## yfhM, Alpha-2-macroglobulin, Pseudomonas putida [Q88QC4]

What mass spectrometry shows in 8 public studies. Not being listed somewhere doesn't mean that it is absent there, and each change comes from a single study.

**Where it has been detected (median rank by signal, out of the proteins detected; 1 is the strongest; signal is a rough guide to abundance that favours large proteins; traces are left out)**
cultured cells | #580 of 2100 (8 studies, middle half 450 to 850)

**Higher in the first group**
Pseudomonas putida KT2440 CRISPRi strains engineered for isoprenol production; CRISPRi PP_0368+PP_0751+PP_0813 vs control strain: 2.3× (n=3)
Pseudomonas putida KT2440 CRISPRi strains engineered for isoprenol production; CRISPRi PP_0751+PP_0815+PP_4189 vs control strain: 2.9× (n=3)
Pseudomonas putida KT2440 CRISPRi strains engineered for isoprenol production; CRISPRi PP_0813+PP_0814+PP_0815 vs control strain: 2.7× (n=3)
Pseudomonas putida KT2440 CRISPRi strains engineered for isoprenol production; CRISPRi PP_0814+PP_0815+PP_1506 vs control strain: 3.6× (n=3)

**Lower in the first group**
engineered Pseudomonas putida KT2440 strain grown in M9 minimal medium; L-malate added to D-alanine vs D-alanine alone: 4× (n=3)